Homo sapiens CXXC4 (CXXC-type zinc finger protein 4)

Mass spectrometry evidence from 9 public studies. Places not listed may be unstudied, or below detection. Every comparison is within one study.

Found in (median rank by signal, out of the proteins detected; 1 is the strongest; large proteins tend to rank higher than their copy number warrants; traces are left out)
  A2780 cells  rank 2400 of 7300 (1 study)
  iPSC-derived dopaminergic neurons  rank 3700 of 8800 (1 study)
  SK-N-BE(2) cells  rank 4700 of 7600 (1 study)
  iPSC-derived cardiomyocytes  rank 6200 of 11000 (1 study)

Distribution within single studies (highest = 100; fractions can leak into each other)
  fractions of neural stem cells: nucleus 100, whole 30, cytosol 11

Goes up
  human KOLF2.1J iPSCs differentiated into neurons in culture; day 3 of neuronal differentiation vs undifferentiated iPSCs: quantified only in day 3 (n=5)
  human KOLF2.1J iPSCs differentiated into neurons in culture; day 7 of neuronal differentiation vs undifferentiated iPSCs: quantified only in day 7 (n=5)
  human KOLF2.1J iPSCs differentiated into neurons in culture; day 10 of neuronal differentiation vs undifferentiated iPSCs: quantified only in day 10 (n=5)
  human KOLF2.1J iPSCs differentiated into neurons in culture; day 14 of neuronal differentiation vs undifferentiated iPSCs: quantified only in day 14 (n=5)
  human Ff-I01 iPSCs differentiated into hepatocyte-like cells in 2D culture; day 9 of differentiation vs day 0 iPSCs: 3.1x (n=3)
  human Ff-I01 iPSCs differentiated into hepatocyte-like cells in 2D culture; day 11 of differentiation vs day 0 iPSCs: 4.6x (n=3)
  human Ff-I01 iPSCs differentiated into hepatocyte-like cells in 2D culture; day 13 of differentiation vs day 0 iPSCs: 4.5x (n=3)
  human Ff-I01 iPSCs differentiated into hepatocyte-like cells in 2D culture; day 17 of differentiation vs day 0 iPSCs: 2.4x (n=2)
  human MM.1S multiple myeloma cells; palbociclib (24 h) vs DMSO: 1.3x (n=2)
  human MM.1S multiple myeloma cells; YKL-06-102 (24 h) vs DMSO: 1.3x (n=2)

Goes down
  human MM.1S multiple myeloma cells; E14 (1 µM, 18 h) vs DMSO: 2x (n=4)

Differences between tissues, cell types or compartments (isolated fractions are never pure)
  human neural stem cells; nucleus vs cytosol: 7.3x higher (n=4)